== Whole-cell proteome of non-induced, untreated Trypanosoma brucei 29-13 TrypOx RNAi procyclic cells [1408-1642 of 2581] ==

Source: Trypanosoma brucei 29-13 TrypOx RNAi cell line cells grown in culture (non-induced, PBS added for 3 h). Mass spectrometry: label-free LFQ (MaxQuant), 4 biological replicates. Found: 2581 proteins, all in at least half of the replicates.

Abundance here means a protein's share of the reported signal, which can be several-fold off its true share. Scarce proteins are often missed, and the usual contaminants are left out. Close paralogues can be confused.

  Tb11.01.0820 (Bms1-type G domain-containing protein)  40 ppm
  Tb10.70.7450 (Phytanoyl-CoA dioxygenase)  40 ppm
  Tb09.211.3050 (Replication factor A protein 3)  40 ppm
  Tb10.70.0625 (Uncharacterized protein)  39 ppm, detected in 3 of 4
  28H13.515 (Paraflagellar rod protein, putative)  39 ppm
  Tb03.27F10.800 (Zinc finger protein 2, putative)  39 ppm
  Tb03.30P12.690 (Starmaker)  39 ppm, detected in 3 of 4
  Tb09.v1.0390 (Uncharacterized protein)  39 ppm
  Tb06.4F7.530 (Replication factor C, subunit 2, putative)  39 ppm
  Tb03.27F10.510 (Tubulin gamma chain)  39 ppm
  Tb10.6k15.3720 (Acid phosphatase, putative)  39 ppm
  Tb10.6k15.2470 (SET domain-containing protein)  39 ppm
  Tb09.160.0350 (HECT domain-containing protein)  39 ppm
  Tb08.10K10.200 (Dihydrolipoamide dehydrogenase, point mutation)  39 ppm
  Tb06.26G9.940 (MINDY deubiquitinase domain-containing protein)  39 ppm
  Tb06.5F5.840 (TOG domain-containing protein)  39 ppm
  VTC1 (Vacuolar transporter chaperone complex subunit 1)  39 ppm, detected in 2 of 4
  Tb05.45E22.300 (LysM domain-containing protein)  38 ppm
  Tb11.01.2790 (Calponin-homology (CH) domain-containing protein)  38 ppm
  Tb10.6k15.1760 (Cilia- and flagella-associated protein 206)  38 ppm
  Tb05.1P6.80 (RRM domain-containing protein)  38 ppm, detected in 3 of 4
  Tb06.26G9.820 (S-adenosylmethionine decarboxylase proenzyme)  38 ppm
  Tb07.29K4.20 (FYR C-terminal domain-containing protein)  38 ppm
  Tb09.160.4090 (DNA topoisomerase 2)  38 ppm
  Tb03.28C22.530 (Uncharacterized protein)  38 ppm, detected in 2 of 4
  Tb05.6E7.170 (Structural maintenance of chromosomes protein)  38 ppm
  Tb10.61.0850 (Signal recognition particle subunit SRP72)  38 ppm
  Tb08.28A12.200 (Mitochondrial RNA binding complex 1 subunit)  38 ppm
  Tb07.5F10.460 (Uncharacterized protein)  38 ppm
  Tb08.11J15.360 (Guanine nucleotide-binding protein subunit beta-like protein)  38 ppm
  Tb04.3M17.350 (TerD domain-containing protein)  38 ppm
  Tb03.1J15.730 (Protein transport protein Sec24C, putative)  38 ppm, detected in 3 of 4
  Tb11.01.7830 (ATP binding protein-like protein)  38 ppm
  Tb11.01.3610 (Membrane-bound acid phosphatase, putative)  38 ppm
  Tb11.01.5790 (Ubiquitin-conjugating enzyme E2, putative)  37 ppm
  Tb11.02.2890 (ENT domain-containing protein)  37 ppm
  Tb08.26N11.250 (SEC7 domain-containing protein)  37 ppm
  Tb07.8P12.350 (Ribosome production factor 2 homolog)  37 ppm
  Tb07.5F10.440 (Large ribosomal subunit protein bL21m)  37 ppm
  TB927.1.1930 (non-specific serine/threonine protein kinase)  37 ppm
  Tb07.13M20.300 (Uncharacterized protein)  37 ppm
  Tb10.6k15.3240 (Bromo domain-containing protein)  37 ppm
  Tb11.02.5170 (Proteasome subunit beta)  37 ppm
  Tb07.13M20.140 (Dynein heavy chain, cytosolic, putative)  37 ppm
  Tb04.2H8.1330 (Uncharacterized protein)  37 ppm
  Tb04.5D20.620 (H/ACA ribonucleoprotein complex subunit)  37 ppm
  Tb03.26J7.350 (Transmembrane 9 superfamily member)  37 ppm
  Tb10.70.1360 (Uncharacterized protein)  37 ppm
  Tb10.70.2160 (Chaperone protein DNAJ, putative)  37 ppm
  Tb04.2L9.1240 (Nucleoside diphosphate kinase, putative)  37 ppm
  Tb04.5E12.1080 (IC97/Casc1 N-terminal domain-containing protein)  37 ppm
  Tb08.5H5.370 (Uncharacterized protein)  37 ppm
  Tb07.29K4.370 (RNA-binding protein, putative)  37 ppm, detected in 3 of 4
  Tb08.28A12.190 (Uncharacterized protein)  37 ppm
  Tb11.02.0130 (Mitochondrial SSU ribosomal protein)  36 ppm
  Tb10.389.1410 (C3H1-type domain-containing protein)  36 ppm, detected in 3 of 4
  Tb09.211.3500 (Present in the outer mitochondrial membrane proteome 7)  36 ppm
  Tb09.211.2190 (5'-deoxynucleotidase)  36 ppm, detected in 3 of 4
  Tb11.01.0490 (Sas10 C-terminal domain-containing protein)  36 ppm
  Tb09.211.3955 (Heat shock factor binding protein)  36 ppm
  Tb10.6k15.1040 (L-2-hydroxyglutarate dehydrogenase, mitochondrial)  36 ppm, detected in 3 of 4
  Tb10.61.2450 (Armadillo/beta-catenin-like repeat)  36 ppm
  Tb07.28I8.10 (C3H1-type domain-containing protein)  36 ppm
  Tb05.45E22.450 (Uncharacterized protein)  36 ppm
  Tb06.26G9.170 (T-complex protein 11)  36 ppm
  Tb10.6k15.0620 (RNA-editing-associated protein 1)  36 ppm
  Tb05.26K5.770 (FAD-binding PCMH-type domain-containing protein)  36 ppm
  Tb03.3K10.340 (Katanin, putative)  36 ppm
  Tb03.48K5.70 (Importin N-terminal domain-containing protein)  36 ppm
  Tb11.02.5150 (Dynein regulatory complex subunit 2)  36 ppm
  Tb09.160.0720 (Uncharacterized protein)  36 ppm
  Tb05.30H13.650 (MIF4G domain-containing protein)  36 ppm
  Tb03.27F10.470 (Uncharacterized protein)  36 ppm, detected in 3 of 4
  Tb11.01.1900 (Macro domain-containing protein)  36 ppm, detected in 3 of 4
  Tb08.29O9.250 (Uncharacterized protein)  36 ppm
  Tb05.1P6.520 (Signal peptidase complex subunit 3)  36 ppm
  Tb08.29H22.480 (Nuclear transport factor 2)  36 ppm
  Tb11.02.1980 (C2 domain-containing protein)  36 ppm
  36E18.35 (RanBP2-type domain-containing protein)  35 ppm
  Tb11.02.4280 (Sister chromatid cohesion protein)  35 ppm
  Tb07.22O10.640 (Ubiquitin-conjugating enzyme E2, putative)  35 ppm
  Tb04.2L9.560 (D-Tyr-tRNA(Tyr) deacylase)  35 ppm
  Tb03.48K5.100 (UDP-glucose:glycoprotein glucosyltransferase, putative)  35 ppm
  TB927.1.1200 (Uncharacterized protein)  35 ppm, detected in 3 of 4
  Tb09.160.4710 (Uncharacterized protein)  35 ppm, detected in 3 of 4
  Tb09.160.0790 (Uncharacterized protein)  35 ppm
  Tb09.211.4170 (Uncharacterized protein)  35 ppm
  Tb11.03.0030 (ABC transporter, putative)  35 ppm
  TB927.1.5030 (Leucine-rich repeat protein (LRRP), putative)  35 ppm, detected in 3 of 4
  Tb07.2F2.460 (Uncharacterized protein)  35 ppm, detected in 3 of 4
  CFAP91 (Cilia- and flagella-associated protein 91)  35 ppm
  Tb10.70.6610 (DUF4833 domain-containing protein)  35 ppm
  Tb04.1H19.840 (Endonuclease/exonuclease/phosphatase domain-containing protein)  35 ppm
  Tb09.v2.0020 (Nodulin-like domain-containing protein)  35 ppm, detected in 3 of 4
  Tb06.5F5.860 (Intraflagellar transport complex B protein 46 C terminal)  35 ppm, detected in 3 of 4
  Tb05.30H13.1040 (Uncharacterized protein)  35 ppm
  Tb10.6k15.2550 (Replication factor C, subunit 5, putative)  35 ppm
  Tb11.02.1380 (Actin, putative)  34 ppm, detected in 3 of 4
  Tb06.30P15.290 (DNA damage-binding protein 1)  34 ppm
  Tb11.01.0480 (EF-hand domain-containing protein)  34 ppm, detected in 3 of 4
  Tb10.61.1550 (EF-hand domain-containing protein)  34 ppm
  Tb09.160.2020 (Thioredoxin)  34 ppm
  Tb11.01.1540 (Uncharacterized protein)  34 ppm
  Tb11.02.5320 (FAD synthase)  34 ppm
  TB927.1.1580 (Cytochrome c oxidase assembly factor, putative electron transport protein SCO1/2, putative)  34 ppm
  Tb11.1400 (Translation initiation factor eIF2B subunit delta)  34 ppm
  Tb09.211.4890 (non-specific serine/threonine protein kinase)  34 ppm
  Tb04.3M17.250 (Uncharacterized protein)  34 ppm
  Tb05.6E7.310 (Phosphoglycerate mutase protein, putative)  34 ppm
  TB927.1.1470 (Uncharacterized protein)  34 ppm
  Tb09.211.0180 (Pescadillo homolog)  34 ppm
  Tb09.211.1940 (Uncharacterized protein)  34 ppm
  Tb11.02.0340 (MYND-type domain-containing protein)  34 ppm
  10C8.135 (Histone H4)  34 ppm
  Tb07.5F10.310 (Small-subunit processome Utp12 domain-containing protein)  34 ppm
  Tb10.389.0140 (Ethanolamine phosphotransferase)  34 ppm
  Tb06.28P18.470 (Uncharacterized protein)  34 ppm
  Tb11.01.4280 (RING-type domain-containing protein)  34 ppm, detected in 3 of 4
  Tb11.01.7120 (CS domain-containing protein)  34 ppm
  Tb08.26N11.840 (tryptophan--tRNA ligase)  34 ppm
  Tb10.70.7320 (Flagellar attachment zone protein 1 conserved domain-containing protein)  34 ppm
  Tb03.30P12.880 (DNA/pantothenate metabolism flavoprotein C-terminal domain-containing protein)  33 ppm, detected in 3 of 4
  Tb07.28B13.640 (Peptidyl-prolyl cis-trans isomerase)  33 ppm
  Tb08.28A12.220 (Coiled-coil domain-containing protein 39)  33 ppm
  Tb10.70.7440 (Prokaryotic-type class I peptide chain release factors domain-containing protein)  33 ppm
  Tb07.21H15.460 (Uncharacterized protein)  33 ppm
  Tb03.28C22.610 (Sec16 Sec23-binding domain-containing protein)  33 ppm
  Tb03.27C5.540 (Right handed beta helix domain-containing protein)  33 ppm, detected in 3 of 4
  Tb11.03.0510 (J domain-containing protein)  33 ppm
  Tb11.03.0815 (Dynein light chain)  33 ppm, detected in 3 of 4
  TB927.1.860 (Transmembrane protein)  33 ppm
  30J2.25 (RNA polymerase II-associated protein 3)  33 ppm
  30M24.165 (Mitochondrial import inner membrane translocase subunit TIM50)  33 ppm
  Tb04.29M18.660 (Acyl-CoA binding protein, putative)  33 ppm, detected in 3 of 4
  Tb09.160.1330 (ELMO domain-containing protein)  33 ppm
  Tb11.02.0790 (Kinesin-like protein)  33 ppm
  Tb05.28F8.390 (AAA+ ATPase domain-containing protein)  33 ppm
  Tb11.02.2560 (Serine/threonine-protein phosphatase 4 regulatory subunit 4)  33 ppm
  Tb03.26J7.130 (Nodulin-like domain-containing protein)  33 ppm
  Tb10.6k15.3220 (ATP-dependent DEAD/H RNA helicase, putative)  33 ppm
  Tb11.02.1350 (Uncharacterized protein)  33 ppm
  Tb11.01.4390 (Leucine-rich repeat protein (LRRP), putative)  32 ppm
  Tb08.26A17.350 (Uncharacterized protein)  32 ppm, detected in 3 of 4
  30M24.175 (Uncharacterized protein)  32 ppm
  Tb07.30D13.340 (Uncharacterized protein)  32 ppm, detected in 3 of 4
  Tb07.21H15.570 (Double-strand-break repair protein rad21 homolog, putative)  32 ppm
  Tb03.5L5.480 (Paraflagellar rod protein)  32 ppm, detected in 3 of 4
  Tb09.211.2880 (Integral membrane bound transporter domain-containing protein)  32 ppm
  Tb10.70.7900 (Uncharacterized protein)  32 ppm
  Tb03.28C22.650 (Uncharacterized protein)  32 ppm
  Tb10.389.0430 (adenylate cyclase)  32 ppm
  Tb10.70.2520 (Dynein light chain)  32 ppm
  Tb07.13M20.660 (IQ motif and ubiquitin-like domain-containing protein)  32 ppm
  Tb09.211.3310 (Replication factor C, subunit 3, putative)  32 ppm
  Tb06.4M18.850 (DUF4139 domain-containing protein)  32 ppm
  Tb10.6k15.3820 (Methyltransferase)  32 ppm
  Tb11.02.0020 (Tubulin--tyrosine ligase-like protein 12 SET-like domain-containing protein)  32 ppm
  Tb10.70.1760 (Protein kinase, putative)  32 ppm
  Tb11.01.4380 (Uncharacterized protein)  32 ppm
  Tb11.01.7290 (NUDIX hydrolase, conserved)  32 ppm
  Tb11.02.5470 (V-type proton ATPase proteolipid subunit)  32 ppm, detected in 3 of 4
  Tb10.70.0860 (Uncharacterized protein)  32 ppm
  Tb05.26K5.120 (RNA-editing substrate-binding complex 6 protein domain-containing protein)  32 ppm
  Tb07.28B13.40 (Bifunctional NAD(P)H-hydrate repair enzyme)  32 ppm, detected in 3 of 4
  Tb07.30D13.310 (adenylate cyclase)  32 ppm
  Tb09.160.3090 (Heat shock protein, putative)  32 ppm
  Tb08.26E13.340 (Uncharacterized protein)  32 ppm
  Tb05.30H13.190 (Cilia- and flagella-associated protein 53)  32 ppm, detected in 3 of 4
  Tb03.27F10.440 (Fe2OG dioxygenase domain-containing protein)  32 ppm
  Tb11.02.2620 (ATP-dependent DEAD/H RNA helicase, putative)  32 ppm
  Tb11.01.1310 (Replication factor C, subunit 4, putative)  31 ppm
  Tb04.24M18.120 (Uncharacterized protein)  31 ppm
  30M24.230 (Transmembrane protein)  31 ppm, detected in 2 of 4
  27H14.35 (Transcription activator, putative)  31 ppm
  Tb10.6k15.3210 (Exosome complex exonuclease RRP41A)  31 ppm
  Tb11.01.4940 (AAA ATPase, putative)  31 ppm
  Tb10.61.1780 (Guanine nucleotide-binding protein-like 3 N-terminal domain-containing protein)  31 ppm
  Tb11.55.0010 (Uncharacterized protein)  31 ppm
  Tb10.6k15.2760 (ESF1 RRM domain-containing protein)  31 ppm, detected in 3 of 4
  Tb11.02.0810 (Centromere protein J C-terminal domain-containing protein)  31 ppm, detected in 3 of 4
  Tb08.11J15.520 (Tubulin folding cofactor D, putative)  31 ppm
  Tb10.70.7880 (TRAF3-interacting protein 1 C-terminal domain-containing protein)  31 ppm, detected in 2 of 4
  Tb07.26A24.220 (EF-hand domain-containing protein)  31 ppm
  Tb03.1J15.550 (Uncharacterized protein)  31 ppm
  Tb07.6C8.130 (Protein kinase, putative)  31 ppm
  Tb10.6k15.0390 (ABC1 protein, putative)  31 ppm
  Tb04.1D20.150 (Nucleoporin)  31 ppm, detected in 3 of 4
  Tb11.02.2680 (Uncharacterized protein)  31 ppm
  Tb09.160.2360 (Poly(A) export protein, putative)  30 ppm
  Tb09.211.4630 (Uncharacterized protein)  30 ppm
  Tb06.28P18.780 (Protein phosphatase 2C, putative)  30 ppm
  Tb04.30O21.70 (NLE domain-containing protein)  30 ppm
  Tb11.01.1215 (Peptidyl-prolyl cis-trans isomerase)  30 ppm
  Tb04.1H19.310 (TPR-repeat-containing chaperone protein DNAJ, putative)  30 ppm, detected in 3 of 4
  Tb10.70.7410 (Vesicle-associated membrane protein, putative)  30 ppm
  Tb09.211.0900 (Uncharacterized protein)  30 ppm
  Tb04.1D20.770 (Calpain-like cysteine peptidase, putative)  30 ppm
  Tb08.26N11.180 (Uncharacterized protein)  30 ppm, detected in 2 of 4
  Tb08.12O16.320 (Nucleolar RNA-binding protein, putative)  30 ppm
  Tb04.2L9.1160 (Cytochrome b5 heme-binding domain-containing protein)  30 ppm
  Tb08.5H5.790 (ADP-ribosylation factor-like protein 6)  30 ppm
  Tb05.28F8.50 (Mitochondrial carrier protein)  30 ppm
  Tb09.211.3000 (Uncharacterized protein)  30 ppm
  Tb07.5F10.290 (Nascent polypeptide-associated complex subunit alpha-like UBA domain-containing protein)  30 ppm, detected in 3 of 4
  Tb06.3D8.660 (ATP-dependent DEAH-box RNA helicase, putative)  30 ppm
  Tb10.70.0960 (non-specific serine/threonine protein kinase)  30 ppm, detected in 3 of 4
  Tb10.6k15.3900 (Mitochondrial ribosomal protein S18)  30 ppm, detected in 3 of 4
  Tb11.01.2590 (Casein kinase II subunit beta)  30 ppm
  H2F2 (REH2-associated factor 2)  30 ppm
  Tb11.01.7080 (U5 small nuclear ribonucleoprotein component, putative)  30 ppm
  Tb05.3C6.520 (Kinesin, putative)  30 ppm
  Tb10.61.2840 (V-type proton ATPase subunit C)  30 ppm, detected in 3 of 4
  Tb11.02.1000 (peptidylprolyl isomerase)  29 ppm
  Tb04.1D20.320 (ATP-dependent zinc metallopeptidase, putative)  29 ppm, detected in 3 of 4
  Tb11.01.4340 (Phospholipid/glycerol acyltransferase domain-containing protein)  29 ppm
  Tb10.70.6300 (Dual specificity protein phosphatase, putative)  29 ppm
  Tb10.70.7650 (Uncharacterized protein)  29 ppm
  Tb07.26A24.990 (Uncharacterized protein)  29 ppm
  Tb06.3A7.840 (Uncharacterized protein)  29 ppm
  Tb11.01.1850 (EFHB C-terminal EF-hand domain-containing protein)  29 ppm
  Tb11.01.6920 (Cytidyltransferase-like domain-containing protein)  29 ppm
  Tb11.01.3400 (Mannose-1-phosphate guanyltransferase C-terminal domain-containing protein)  29 ppm
  Tb05.26K5.910 (Ubiquitin-like domain-containing protein)  29 ppm
  Tb07.27E10.260 (Uncharacterized protein)  29 ppm
  Tb05.3C6.50 (Regulator of nonsense transcripts 1, putative)  29 ppm
  Tb11.02.3180 (Uncharacterized protein)  29 ppm
  Tb11.02.3780 (Phosphoinositide phospholipase C)  29 ppm
  Tb07.8P12.300 (Phosphatidate cytidylyltransferase)  29 ppm
  Tb11.18.0012 (Cyclic nucleotide-binding domain-containing protein)  29 ppm
  Tb10.70.3820 (Uncharacterized protein)  29 ppm
  TB927.1.990 (Enkurin domain-containing protein)  29 ppm
  Tb10.6k15.0710 (Immunodominant antigen)  29 ppm
  Tb11.47.0024 (Uncharacterized protein)  29 ppm
  Tb06.3A7.700 (Uncharacterized protein)  29 ppm, detected in 3 of 4
  Tb06.4M18.660 (Alpha N-terminal protein methyltransferase 1)  29 ppm